Title: yoaE (Probable oxidoreductase YoaE), Bacillus subtilis

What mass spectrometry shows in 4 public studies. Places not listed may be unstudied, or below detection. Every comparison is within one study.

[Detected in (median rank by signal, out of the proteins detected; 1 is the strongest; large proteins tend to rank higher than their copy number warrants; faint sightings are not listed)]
• pellicle biofilm — no. 600 of 2500 (1 study)
• cultured cells — no. 620 of 1600 (2 studies, 600 to 640)

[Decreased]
• 1 mM diamide for 1 h vs untreated control [cytosolic proteins of Bacillus subtilis 168 trp+ grown in Belitsky minimal medium]: 14x (n=3)
• 20 h vs 8 h of biofilm growth [pellicle biofilm of Bacillus subtilis NCIB 3610]: 15x (n=3)
• 32 h vs 8 h of biofilm growth [pellicle biofilm of Bacillus subtilis NCIB 3610]: 130x (n=3)